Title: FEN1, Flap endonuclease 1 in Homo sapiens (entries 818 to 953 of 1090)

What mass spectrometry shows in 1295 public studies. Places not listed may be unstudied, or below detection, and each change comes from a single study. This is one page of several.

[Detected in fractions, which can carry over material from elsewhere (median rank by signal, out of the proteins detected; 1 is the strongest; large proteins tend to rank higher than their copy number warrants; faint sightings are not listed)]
PC-3 cells, membranes	no. 1100 of 4600 (1 study)
iPSC-derived cortical neurons, insoluble fraction	no. 970 of 3200 (1 study)
lung cancer cell lines, culture medium	no. 1100 of 4100 (1 study)
kidney organoids, extracellular matrix	no. 1000 of 3500 (1 study)
rhabdomyosarcoma cells, membranes	no. 1200 of 4500 (1 study)
metastatic melanoma tissue, extracellular vesicles	no. 1500 of 6000 (1 study)
LS1034 cells, culture medium	no. 1500 of 5700 (1 study)
foreskin fibroblasts, cytoplasm	no. 1500 of 5900 (1 study)
HEK293T cells, microsomes	no. 1700 of 6400 (1 study)
fibroblasts, organelles	no. 1900 of 6700 (1 study)
A549 cells, early endosomes (Homo sapiens with Influenza A virus)	no. 2000 of 7400 (1 study)
engineered vascular tissue, ECM-enriched extract (guanidine)	no. 2200 of 7800 (1 study)

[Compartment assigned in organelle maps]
nucleus	U2OS cells, NCI-H1568 cells, NCI-H1975 cells, NCI-H2009 cells, NCI-H727 cells, SGBS preadipocytes, THP-1 cells, HCT116 cells, CFBE41o- cells

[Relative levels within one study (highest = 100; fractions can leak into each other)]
liver sinusoidal endothelial cells 100, Kupffer cells 44, hepatic stellate cells 10, hepatocytes 2
embryoid bodies 100, induced pluripotent stem cells 66, foreskin fibroblasts 43
HT-29 cells 100, RKO cells 53, induced pluripotent stem cells 47
embryoid bodies 100, embryonic stem cells 99, foreskin fibroblasts 56
embryonic stem cells 100, embryoid bodies 98, foreskin fibroblasts 55
BEL-1 cells cell surface 100, RS4;11 cells cell surface 66, REH cells cell surface 65, KOPN-8 cells cell surface 51, down to TOM-1 cells cell surface 30
KG-1a cells 100, ML-2 cells 70, SD-1 cells 60, OCI-AML2 cells 54, down to UT-7 cells 24
COR-L24 cells 100, SU.86.86 cells 60, KYSE-270 cells 52, TT cells 50
embryonic stem cells 100, 2102Ep cells 74, foreskin fibroblasts 2
HFE cells 100, NUGC cells 64, MKN cells 43
induced pluripotent stem cells 100, HUVEC 42, iPSC-derived endothelial cells 19
fractions of trophectoderm stem cells: whole 100, nanovesicles 35
Huh7 cells 100, PH5CH hepatocytes 94, SNU-182 cells 93, Hep3B cells 91, down to SNU-387 cells 31
SK-MEL-147 cells 100, K562 cells 62, SK-MEL-2 cells 57, LPS141 cells 57, down to NCI-H2030 cells 33
Panc 10.05 cells 100, AsPC-1 cells 76, SW1990 cells 72, PANC-1 cells 68, down to MIA PaCa-2 cells 29
Jurkat cells 100, MCF7 cells 85, U2OS cells 68, A549 cells 47, down to HepG2 cells 16
PH5CM-LTb1 cells 100, PH5CH-LTm cells 96, Huh7 cells 86, PH5CH cells 80, down to SNU-387 cells 26
PANC-1 cells 100, PANC-1 and stellate cell co-culture 81
PANC-1 cells 100, PANC-1 and stellate cell co-culture 85
IGROV1 cells 100, NIH:OVCAR-3 cells 89, CaOV3 cells 73, SK-OV-3 cells 72, down to OVSAHO cells 48
K562 cells 100, NOMO-1 cells 61, MOLM-16 cells 43
MDA-MB-231 cells 100, BT-549 cells 66, MCF10A cells 50
fractions of HEK293T cells: whole 100, microsomes 92, REEP5-positive ER membrane vesicles 54
fractions of HEK293T cells: whole 100, microsomes 56, SEC61b-positive ER membrane vesicles 23
fractions of MDA-MB-231 cells: small extracellular vesicles 100, large extracellular vesicles 33, blebbisomes 31, motile vesicles 19

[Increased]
human 22Rv1 prostate cancer cells; PeS-9 (4 µM, 48 h) vs DMSO vehicle: 1.6x (n=3)
human A375 melanoma cells; gemcitabine (20 nM, 24 h) vs untreated: 1.5x (n=3)
primary human brain astrocytes cultured from healthy cortical tissue; SARS-CoV-2 infection vs mock: 1.3x (n=3)
primary human brain astrocytes cultured from healthy cortical tissue; HIV-1 and SARS-CoV-2 co-infection vs mock: 1.6x (n=3)
primary B cells isolated from human peripheral blood and cultured; EBV infection (4 days) vs uninfected: 1.4x (n=3)
primary B cells isolated from human peripheral blood and cultured; EBV infection (7 days) vs uninfected: 1.5x (n=3)
primary B cells isolated from human peripheral blood and cultured; EBV infection (14 days) vs uninfected: 1.4x (n=3)
surgically resected breast tissue from patients with triple-negative breast cancer; triple-negative breast tumor vs matched adjacent non-tumor tissue: 2.5x (n=9)
human C3A hepatocellular carcinoma cells; 3D culture vs 2D culture: 2x (n=3)
human Calu-3 cells; SARS-CoV-2 infection (24 h) vs mock: 1.6x (n=3)
colon tissue from colorectal cancer patients; colorectal cancer tumor vs adjacent normal tissue: 1.7x (n=45)
colorectal adenocarcinoma tissue of colorectal cancer patients vs colonic mucosa of colorectal cancer patients; colorectal adenocarcinoma vs matched benign colonic mucosa: 1.7x (n=15)
cultured human cells; FBL knockdown vs scrambled control, 48 h: 1.4x (n=3)
embryoid bodies differentiated from human hi12 iPSCs vs human hi12 induced pluripotent stem cells; embryoid bodies vs iPSCs: 1.5x (n=3)
laser-microdissected epithelial cells from human fallopian tube lesions and high-grade serous carcinoma; invasive carcinoma vs FOXJ1-negative epithelium: 1.6x (n=6)
crude chromatin fraction of human HEK293 cells; heat shock vs control: 5.8x (n=3)
crude chromatin fraction of human HEK293 cells; heat shock followed by recovery vs control: 4.6x (n=3)
human HEK293 wild-type cells; hypoxia (1% O2, 1 week) vs normoxia (21% O2): 1.9x (n=3)
human HEK293T cells; MLN4924 vs DMSO in complete medium: 1.6x (n=4)
human HEK293T cells; MG132 vs DMSO in cysteine-free medium: 1.6x (n=4)
hepatic progenitor cells (day 9 of differentiation) derived from human embryonic stem cells; HNF4A DNA-binding domain deletion vs wild type, at day 9: 2.4x (n=4)
human HFF-1 foreskin fibroblasts; HCMV infection (72 h) vs mock, in wild-type cells: 1.6x (n=4)
human HFF-1 foreskin fibroblasts; HCMV infection (72 h) vs mock, in ZAP knockout cells: 1.7x (n=4)
human hTERT-RPE-1 cells synchronised with palbociclib; 10 h (G2) vs 0 h after release from palbociclib arrest: 1.3x (n=2)
human hTERT-RPE-1 cells synchronised with palbociclib; 15 h (M/early G1) vs 0 h after release from palbociclib arrest: 1.4x (n=2)
human induced pluripotent stem cells 201B7 vs human dermal fibroblasts HDF1388 in culture; iPSC 201B7 vs parental dermal fibroblasts: 2.8x (n=3)
small extracellular vesicles from the supernatant of human iPSC-derived astrocytes; JC polyomavirus infection (day 14) vs mock infection: 22x (n=4)
small extracellular vesicles from the supernatant of human iPSC-derived astrocytes; JC polyomavirus infection (day 21) vs mock infection: 36x (n=4)
small extracellular vesicles from the supernatant of human iPSC-derived astrocytes; JC polyomavirus infection (day 28) vs mock infection: 220x (n=4)
human Ff-I01 iPSCs differentiated into hepatocyte-like cells in 2D culture; day 4 of differentiation vs day 0 iPSCs: 1.5x (n=2)
human KGN granulosa tumor cells; PUM2 siRNA vs non-targeting siRNA: 1.6x (n=3)
liver tissue from patients with hepatocellular carcinoma; hepatocellular carcinoma tumor vs adjacent non-tumor tissue: 5.6x (n=124)
liver tissue of hepatocellular carcinoma patients; hepatocellular carcinoma tumor vs matched adjacent non-tumor tissue: 5.4x (n=8)
formalin-fixed paraffin-embedded liver tissue from patients with hepatocellular carcinoma; lymphocyte-rich hepatocellular carcinoma vs adjacent normal tissue: 2.6x (n=13)
immune cell-depleted cell pellets (tumor, hepatocyte and stromal cells) from liver tissue of patients with hepatocellular carcinoma; hepatocellular carcinoma tumor vs adjacent non-tumorous liver: 3.1x (n=29)
lung tissue of non-small cell lung cancer patients; lung tumor vs normal tumor-adjacent tissue: 2.3x (n=25)
early-stage non-small cell lung cancer tumours; large cell neuroendocrine carcinoma vs adenocarcinoma: 1.8x (n=10)
primary non-small cell lung tumours from patients; squamous cell carcinoma vs adenocarcinoma: 1.8x (n=24)
human MDA-MB-231 breast cancer cells; Melbourne Medium vs conventional DMEM, both in 2D culture: 1.8x (n=4)
human MDA-MB-231 breast cancer cells vs human MCF-10A breast epithelial cells; MDA-MB-231 triple-negative breast cancer cells vs non-tumorigenic MCF-10A cells: 2x (n=9)
monocyte-derived myeloid cells from healthy human blood donors; CAF-induced MDSC vs immature dendritic cells: 2x (n=3)
formalin-fixed paraffin-embedded pancreas tissue from people; pancreatoblastoma vs normal: 2.3x (n=9)
human PaTu-8902 pancreatic cancer cells; 5 uM brequinar (7 days) vs DMSO: 1.8x (n=3)
laser-microdissected cells from formalin-fixed prostate tissue of a patient with signet ring cell carcinoma; signet ring carcinoma cells vs non-cancerous epithelial cells: 2.6x (n=3)
human induced pluripotent stem cell-derived retinal pigment epithelium monolayers; 48 h after enzymatic dissociation vs undissociated monolayer: 1.5x (n=3)
human RPE1 cells arrested in G1 with palbociclib; palbociclib alone (enlarged) vs palbociclib plus Torin1 for 6 days: 1.6x (n=3)
human RPE1 cells arrested in G1 with palbociclib; enlarged cells vs contact-inhibited cells, both in palbociclib for 6 days: 1.6x (n=3)
sonicate fluid from arthroplasty components removed at revision surgery from people; periprosthetic joint infection vs non-infectious arthroplasty failure: 4x (n=24)
human THP-1 cells; Semliki Forest virus infection vs mock: 1.6x (n=4)
human thymus tissue; type B3 thymoma vs type A thymoma: 2.1x (n=5)
human U251 glioblastoma cells under continuous temozolomide treatment; temozolomide for 6 days vs untreated: 1.5x (n=5)
chromatin fraction of human U2OS cells; H2O2 (20 min) vs untreated: 1.9x (n=4)
chromatin fraction of human U2OS cells; H2O2 (60 min) vs untreated: 2.2x (n=4)
culture supernatant of human U937 cells; TNF plus Smac mimetic plus IDN-6556 (3 h) vs untreated: 1.8x (n=4)
culture supernatant of human U937 cells; IDN-6556 added to TNF plus Smac mimetic (3 h): 2x (n=4)
culture supernatant of human U937 cells; TNF plus Smac mimetic plus IDN-6556 (7 h) vs untreated: 1.7x (n=4)

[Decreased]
human 1BR3-hTERT immortalized fibroblasts; 6 Gy irradiation (48 h) vs untreated, in PBRM1 knockout cells: 2.2x (n=2)
human A549 lung carcinoma cells (lysate); actinomycin D + nutlin-3a vs untreated: 2.5x (n=3)
human A549 lung adenocarcinoma cells; bleomycin (60 ug/mL, 72 h) vs DMSO control: 2.6x (n=5)
human A549 lung carcinoma cells; 4 Gy ionizing radiation vs unirradiated, both control siRNA: 1.5x (n=3)
human A549 lung carcinoma cells; 4 Gy ionizing radiation vs unirradiated, both PRDX6 knockdown: 1.6x (n=3)
human A673 Ewing sarcoma cells with doxycycline-inducible EWSR1-FLI1 shRNA; doxycycline-induced EWSR1-FLI1 knockdown vs untreated: 1.7x (n=3)
human ASC/TERT1 adipose-derived mesenchymal stem cells carrying an empty vector; osteogenic induction for 14 days vs growth medium (day 0), mock control cells: 1.8x (n=3)
human ASC/TERT1 adipose-derived mesenchymal stem cells carrying a control shRNA vector; osteogenic induction for 14 days vs growth medium (day 0), control shRNA cells: 1.7x (n=3)
primary B cells isolated from human peripheral blood and cultured; EBV infection (2 days) vs uninfected: 1.4x (n=3)
chronically stimulated human primary CD8+ T cells expanded in culture; TWS119 (7 µmol/L) vs DMSO: 2.1x (n=3)
human cerebral organoids derived from stem cells; day 120 vs day 0 of differentiation: 1.5x (n=4)
cortical neurons differentiated from human induced pluripotent stem cells vs neural progenitor cells differentiated from human induced pluripotent stem cells; neurons vs neural progenitor cells: 2.2x (n=6)
10-week cortical organoids differentiated from human induced pluripotent stem cells vs human induced pluripotent stem cells (UCLiOO017-A-1 line); cortical organoids (IDMA medium) vs undifferentiated iPSCs: 4.1x (n=3)
10-week cortical organoids differentiated from human induced pluripotent stem cells vs human induced pluripotent stem cells (UCLiOO017-A-1 line); cortical organoids (BrainPhys medium) vs undifferentiated iPSCs: 5x (n=3)
normal human dermal fibroblasts cultured in vitro; conversion into adipocyte-like cells vs non-converted fibroblasts: 4.2x (n=6)
human neocortex-derived neuroepithelial stem cell cultures; 30 days of differentiation vs undifferentiated stem cells: 6.2x (n=3)
human neocortex-derived neuroepithelial stem cell cultures; 60 days of differentiation vs undifferentiated stem cells: 10x (n=3)
human neocortex-derived neuroepithelial stem cell cultures; 90 days of differentiation vs undifferentiated stem cells: 11x (n=3)
human neocortex-derived neuroepithelial stem cell cultures; 120 days of differentiation vs undifferentiated stem cells: 11x (n=2)
adipocytes differentiated in culture from stromal vascular fraction cells of human subcutaneous adipose tissue; rosiglitazone vs solvent control: 1.7x (n=7)
human EW-7 Ewing sarcoma cells with doxycycline-inducible EWSR1-FLI1 shRNA; doxycycline-induced EWSR1-FLI1 knockdown vs untreated: 1.5x (n=3)
human gingival fibroblasts cultured in vitro; HSV-1 infection 48 h vs 0 h: 1.6x (n=3)
human gingival fibroblasts cultured in vitro; HSV-1 infection 72 h vs 0 h: 1.6x (n=3)
patient-derived GNS166 glioma stem cells cultured as adherent neural stem cell cultures; 5 µM FRB44 vs untreated: 1.6x (n=4)
patient-derived GNS166 glioma stem cells cultured as adherent neural stem cell cultures; 5 µM FRB56 vs untreated: 1.6x (n=4)
human HCC827 lung adenocarcinoma cells; gefitinib-resistant HCC827/GR vs parental HCC827: 1.7x (n=3)
extracellular vesicles from human HEK-293T cells; TSPAN3 overexpression vs CD63 overexpression: 1.7x (n=3)
human HEK293T cells; cysteine-free medium vs complete medium (24 h): 1.5x (n=4)
lysosomes purified from human HEK293T cells; LYSET knockout vs wild type: 2.1x (n=3)
human induced pluripotent stem cells undergoing hepatogenic differentiation; day 12 of hepatogenic differentiation vs day 0 undifferentiated: 3.3x (n=4)
human induced pluripotent stem cells undergoing hepatogenic differentiation; day 12 of HC3X differentiation vs day 0 undifferentiated: 7.6x (n=4)
human induced pluripotent stem cells undergoing hepatogenic differentiation; day 20 of HC3X differentiation vs day 0 undifferentiated: 6.6x (n=4)
human embryonic stem cell-derived skeletal muscle myotubes (GENEA016 line) differentiated in culture; testosterone, follistatin and myokine cocktail combined vs untreated: 4.1x (n=3)
human hTERT RPE-1 retinal pigment epithelial cells; ionizing radiation-induced senescence vs proliferating cells: 7.7x (n=4)
polysomes isolated from human Huh7 cells; poliovirus (3 h) vs mock: 13x (n=3)
polysomes isolated from human Huh7 cells; poliovirus (4 h) vs mock: quantified only in Mock (n=3)
NP-40-insoluble fraction of human IMR90 lung fibroblasts; replicative senescent vs proliferative: 1.8x (n=4)
NP-40-insoluble fraction of human IMR90 lung fibroblasts; replicative senescent vs proliferative, both ATP-supplemented: 1.7x (n=4)
NP-40-soluble fraction of human IMR90 lung fibroblasts; replicative senescent vs proliferative, both ATP-supplemented: 1.7x (n=4)
total lysate of human IMR90 lung fibroblasts; replicative senescent vs proliferative: 1.8x (n=4)
proliferative early-passage human IMR90 lung fibroblasts; Inflachromene (5 days) vs untreated: 5.9x (n=3)
proliferative early-passage human IMR90 lung fibroblasts; serum starvation (0.01% FBS, 1 day) vs complete medium: 3.1x (n=3)